## TRIM8 (E3 ubiquitin-protein ligase TRIM8) in Homo sapiens

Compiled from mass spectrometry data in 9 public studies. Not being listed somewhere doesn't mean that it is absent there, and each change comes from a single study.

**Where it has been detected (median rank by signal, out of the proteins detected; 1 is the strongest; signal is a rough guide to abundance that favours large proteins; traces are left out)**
- blastocyst [#2300 of 5800 (1 study)]
- mesenchymal stem cells [#3700 of 6800 (1 study)]

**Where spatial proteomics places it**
- nucleus [NCI-H1568 cells, NCI-H1975 cells, NCI-H2009 cells]

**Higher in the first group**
- blood plasma of women with a live birth after infertility; third trimester vs first trimester, unassisted conception: 4.1× (n=4)
- human IMR90 lung fibroblasts; 8 uM Bortezomib (4 h) vs untreated, senescent cells: 1.6× (n=4)

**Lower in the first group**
- human HMC3 microglial cells; narciclasine (24 h) vs DMSO: quantified only in DMSO control (n=3)
- H9 human embryonic stem cells differentiating into induced neurons by NGN2 induction; day 6 vs day 0 of neuronal differentiation: 1.3× (n=2)
- H9 human embryonic stem cells differentiating into induced neurons by NGN2 induction; day 12 vs day 0 of neuronal differentiation: 1.3× (n=2)
- PMA-differentiated human THP-1 macrophages; MVA infection (4 h) vs mock-infected (4 h): 2.1× (n=2)
- PMA-differentiated human THP-1 macrophages; MVA infection (12 h) vs mock-infected (12 h): 3.9× (n=2)
- PMA-differentiated human THP-1 macrophages; MVA infection with cytosine arabinoside (12 h) vs mock-infected (12 h): 3.4× (n=2)

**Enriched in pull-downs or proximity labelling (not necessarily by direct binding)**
- anti-GFP pull-downs from human HEK293 cells; GFP-NRBP1 pull-down vs wild-type cells (no GFP), both treated with 0.5 M sorbitol for 30 min: 2.7× (n=5, technical repeats)